# Proteome of extracellular vesicles from Limosilactobacillus reuteri culture medium isolated by ultracentrifugation (rows 1–198 of 596)

Bacteria shed membrane vesicles that can carry proteins to host cells. Cell-free conditioned medium from anaerobic MRS cultures of L. reuteri DSM 20016 was filtered and concentrated, and vesicles were pelleted at 150,000 g. The study was designed to compare this ultracentrifugation method against size exclusion chromatography for vesicle purity.

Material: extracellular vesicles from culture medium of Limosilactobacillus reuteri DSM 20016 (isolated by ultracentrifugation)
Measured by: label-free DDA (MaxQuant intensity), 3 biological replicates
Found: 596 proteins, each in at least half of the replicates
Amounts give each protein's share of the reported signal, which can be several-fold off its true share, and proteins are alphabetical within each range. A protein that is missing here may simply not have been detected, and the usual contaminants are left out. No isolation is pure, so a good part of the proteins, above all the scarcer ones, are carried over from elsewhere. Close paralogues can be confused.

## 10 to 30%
Symbol	Protein name
Lreu_1766	6-phosphogluconate dehydrogenase, decarboxylating
Lreu_1853	Peptidoglycan hydrolase

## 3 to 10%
Gene name	Name
Lreu_0751	Pyruvate kinase
Lreu_1364	NLP/P60 protein
Lreu_1367	Mannosyl-glycoprotein endo-beta-N-acetylglucosamidase
Lreu_1686	Phosphoketolase

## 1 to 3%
Gene	Protein
ackA	Acetate kinase
arcA	Arginine deiminase
arcB	Ornithine carbamoyltransferase
ftsA	Cell division protein FtsA
fusA	Elongation factor G
gltX	Glutamate--tRNA ligase
groEL	Chaperonin GroEL
leuS	Leucine--tRNA ligase
Lreu_0293	Cystathionine beta-lyase
Lreu_0380	Phosphoglucomutase
Lreu_0763	SSU ribosomal protein S1P
Lreu_0838	Phage capsid protein
Lreu_1365	N-acetylmuramoyl-L-alanine amidase, family 2
Lreu_1496	Alcohol dehydrogenase
Lreu_1602	Peptidoglycan-binding LysM
Lreu_1832	Histidine decarboxylase proenzyme
Lreu_1860	Alcohol dehydrogenase GroES domain protein
Lreu_1883	Aminopeptidase
purA	Adenylosuccinate synthetase
zwf	Glucose-6-phosphate 1-dehydrogenase

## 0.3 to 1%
Gene name	Description
fhs	Formate--tetrahydrofolate ligase
galK	Galactokinase
glyS	Glycine--tRNA ligase beta subunit
hemL	Glutamate-1-semialdehyde 2,1-aminomutase
ldh	L-lactate dehydrogenase
Lreu_0030	Iron-containing alcohol dehydrogenase
Lreu_0101	Na+ dependent nucleoside transporter domain protein
Lreu_0296	Amino acid ABC transporter substrate-binding protein, PAAT family
Lreu_0322	Ribonucleoside-diphosphate reductase subunit beta
Lreu_0625	NLP/P60 protein
Lreu_0785	Probable manganese-dependent inorganic pyrophosphatase
Lreu_0920	Penicillin-binding protein, 1A family
Lreu_1346	dextransucrase
pgi	Glucose-6-phosphate isomerase
rexB	ATP-dependent helicase/deoxyribonuclease subunit B
rpoC	DNA-directed RNA polymerase subunit beta'
rpsE	Small ribosomal subunit protein uS5
thrS	Threonine--tRNA ligase
tig	Trigger factor
tuf	Elongation factor Tu

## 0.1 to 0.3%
Symbol	Protein name
atpA	ATP synthase subunit alpha
atpD	ATP synthase subunit beta
ftsY	Signal recognition particle receptor FtsY
gatA	Glutamyl-tRNA(Gln) amidotransferase subunit A
gpsA	Glycerol-3-phosphate dehydrogenase [NAD(P)+]
ileS	Isoleucine--tRNA ligase
Lreu_0002	Beta sliding clamp
Lreu_0046	Uncharacterized protein
Lreu_0067	FAD-dependent pyridine nucleotide-disulfide oxidoreductase
Lreu_0102	Inosine/uridine-preferring nucleoside hydrolase
Lreu_0222	Lipoprotein
Lreu_0295	Amino acid ABC transporter ATP-binding protein, PAAT family
Lreu_0339	UDP-glucose 4-epimerase
Lreu_0398	Phosphate acetyltransferase
Lreu_0578	6-phosphogluconolactonase
Lreu_0587	Peptidoglycan glycosyltransferase
Lreu_0793	Gluconate kinase, FGGY family
Lreu_0834	Phage portal protein, SPP1 family
Lreu_0844	Uncharacterized protein
Lreu_1202	Glutamine synthetase
Lreu_1206	Glucokinase
Lreu_1352	Cell envelope-related transcriptional attenuator
Lreu_1542	Sucrose phosphorylase
Lreu_1631	D-isomer specific 2-hydroxyacid dehydrogenase, NAD-binding protein
Lreu_1747	Glycerol dehydratase
Lreu_1768	PTS system IIA component, Glc family
metG	Methionine--tRNA ligase
metK	S-adenosylmethionine synthase
pduB	Bacterial microcompartment shell protein PduB
rpe	Ribulose-phosphate 3-epimerase
rplA	Large ribosomal subunit protein uL1
rplB	Large ribosomal subunit protein uL2
rplM	Large ribosomal subunit protein uL13
rpoB	DNA-directed RNA polymerase subunit beta
rpsB	Small ribosomal subunit protein uS2
rpsD	Small ribosomal subunit protein uS4
tsf	Elongation factor Ts
valS	Valine--tRNA ligase

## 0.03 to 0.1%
Gene name	Protein name
alaS	Alanine--tRNA ligase
alr	Alanine racemase
asnS	Asparagine--tRNA ligase
aspS	Aspartate--tRNA ligase
bipA	Large ribosomal subunit assembly factor BipA
dnaK	Chaperone protein DnaK
gatB	Aspartyl/glutamyl-tRNA(Asn/Gln) amidotransferase subunit B
glmS	Glutamine--fructose-6-phosphate aminotransferase [isomerizing]
glyA	Serine hydroxymethyltransferase
gpmA	2,3-bisphosphoglycerate-dependent phosphoglycerate mutase
guaA	GMP synthase [glutamine-hydrolyzing]
hemC	Porphobilinogen deaminase
Lreu_0045	ATPase AAA-2 domain protein
Lreu_0116	Inosine-5-monophosphate dehydrogenase
Lreu_0147	DUF975 family protein
Lreu_0176	Pyridine nucleotide-disulfide oxidoreductase dimerization region
Lreu_0186	ABC-type quaternary amine transporter
Lreu_0249	Protein DltD
Lreu_0267	Hypoxanthine phosphoribosyltransferase
Lreu_0310	Putative transcriptional regulator, GntR family
Lreu_0374	Iron-sulfur cluster binding protein
Lreu_0406	L-fucose transporter
Lreu_0431	P-type Cu(+) transporter
Lreu_0439	Uncharacterized protein
Lreu_0443	Lipoprotein
Lreu_0505	Cytochrome bd quinol oxidase subunit 1 apoprotein
Lreu_0520	Cytoskeleton protein RodZ-like C-terminal domain-containing protein
Lreu_0714	Dipeptidase
Lreu_0730	choloylglycine hydrolase
Lreu_0744	Aminotransferase
Lreu_0797	Uncharacterized protein
Lreu_0843	Phage tail protein
Lreu_0857	Uncharacterized protein
Lreu_0861	Gluconate kinase, FGGY family
Lreu_0866	LPXTG-motif cell wall anchor domain
Lreu_0987	3-oxoacyl-[acyl-carrier-protein] synthase 2
Lreu_1101	Lipolytic protein, G-D-S-L family
Lreu_1114	Phage major capsid protein, HK97 family
Lreu_1259	YSIRK Gram-positive signal peptide
Lreu_1289	Mannosyl-glycoprotein endo-beta-N-acetylglucosamidase
Lreu_1291	Peptidase V, Metallo peptidase, MEROPS family M20A
Lreu_1313	Phosphoenolpyruvate carboxykinase
Lreu_1348	NLP/P60 protein
Lreu_1374	UDP-galactopyranose mutase
Lreu_1494	ATPase AAA-2 domain protein
Lreu_1537	DUF2252 domain-containing protein
Lreu_1544	Dipeptidase, putative
Lreu_1613	Alpha amylase, catalytic region
Lreu_1620	Sulfatase
Lreu_1649	ATPase, P-type (Transporting), HAD superfamily, subfamily IC
Lreu_1658	Inosine/uridine-preferring nucleoside hydrolase
Lreu_1692	(R)-2-hydroxyisocaproate dehydrogenase
Lreu_1716	Precorrin-4 C11-methyltransferase
Lreu_1735	LSU ribosomal protein L29P
Lreu_1745	Dehydratase, small subunit
Lreu_1746	Dehydratase, medium subunit
Lreu_1752	Major intrinsic protein
Lreu_1771	Sodium:dicarboxylate symporter
Lreu_1797	Endothelin-converting protein 1
Lreu_1861	Mn2+/Fe2+ transporter, NRAMP family
Lreu_1938	asparagine synthase (glutamine-hydrolyzing)
luxS	S-ribosylhomocysteine lyase
menB	1,4-dihydroxy-2-naphthoyl-CoA synthase
nusA	Transcription termination/antitermination protein NusA
plsX	Phosphate acyltransferase
polA	DNA polymerase I
proS	Proline--tRNA ligase
pyrH	Uridylate kinase
rbsK	Ribokinase
rpiA	Ribose-5-phosphate isomerase A
rplC	Large ribosomal subunit protein uL3
rplD	Large ribosomal subunit protein uL4
rplE	Large ribosomal subunit protein uL5
rplF	Large ribosomal subunit protein uL6
rplR	Large ribosomal subunit protein uL18
rplS	Large ribosomal subunit protein bL19
rplU	Large ribosomal subunit protein bL21
rplV	Large ribosomal subunit protein uL22
rpsC	Small ribosomal subunit protein uS3
rpsG	Small ribosomal subunit protein uS7
rpsI	Small ribosomal subunit protein uS9
rpsL	Small ribosomal subunit protein uS12
rpsM	Small ribosomal subunit protein uS13
rpsS	Small ribosomal subunit protein uS19
serS	Serine--tRNA ligase

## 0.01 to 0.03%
Gene name	Name
asd	Aspartate-semialdehyde dehydrogenase
atpF	ATP synthase subunit b
cysS	Cysteine--tRNA ligase
dnaJ	Chaperone protein DnaJ
gyrB	DNA gyrase subunit B
Lreu_0054	Maltose phosphorylase
Lreu_0184	Substrate-binding region of ABC-type glycine betaine transport system
Lreu_0277	Di-/tripeptide transporter
Lreu_0284	Nicotinate phosphoribosyltransferase
Lreu_0294	Amino acid ABC transporter membrane protein, PAAT family
Lreu_0323	Ribonucleoside-diphosphate reductase
Lreu_0486	Universal stress protein
Lreu_0597	DivIVA family protein
Lreu_0853	BppU N-terminal domain-containing protein
Lreu_1200	Aminotransferase
Lreu_1290	Universal stress protein
Lreu_1331	ABC transporter related
Lreu_1449	diacetyl reductase [(S)-acetoin forming]
Lreu_1734	Iron-containing alcohol dehydrogenase
Lreu_1884	Folate family ECF transporter S component
Lreu_1935	Signal peptidase I
lysS	Lysine--tRNA ligase
parE	DNA topoisomerase 4 subunit B
pyrG	CTP synthase
rplN	Large ribosomal subunit protein uL14
rplO	Large ribosomal subunit protein uL15
rpoA	DNA-directed RNA polymerase subunit alpha
rpsK	Small ribosomal subunit protein uS11
secA	Protein translocase subunit SecA

Cell-wall hydrolases are among the most abundant proteins: a peptidoglycan hydrolase, an NLP/P60 protein, an endo-beta-N-acetylglucosaminidase, an N-acetylmuramoyl-L-alanine amidase and a LysM protein. Many cytosolic enzymes and translation factors are also high, with 6-phosphogluconate dehydrogenase on top. High-speed pelleting can co-sediment non-vesicular proteins and complexes along with the vesicles, and a phage capsid protein may point to co-pelleted prophage particles, so not every protein listed is necessarily vesicle cargo.